## Glyoxalase-like domain-containing protein (SAUSA300_2215) in Staphylococcus aureus [A0A0H2XFQ9]

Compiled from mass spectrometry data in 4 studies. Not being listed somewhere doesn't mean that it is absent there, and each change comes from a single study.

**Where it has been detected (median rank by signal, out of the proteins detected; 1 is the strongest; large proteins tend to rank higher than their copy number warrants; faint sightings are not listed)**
- cultured cells	#1000 of 1900 (3 studies, 770 to 1200)

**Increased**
- 6 µM L15 (5 h) vs DMSO — Staphylococcus aureus USA300 Lac (JE2) cells — 2.5-fold (n=4)
- growth in milk vs growth on BHI — Staphylococcus aureus JE2 (MRSA) cultures grown on agar — 1.8-fold (n=5)
- growth in milk vs growth on bovine serum — Staphylococcus aureus JE2 (MRSA) cultures grown on agar — 2-fold (n=5)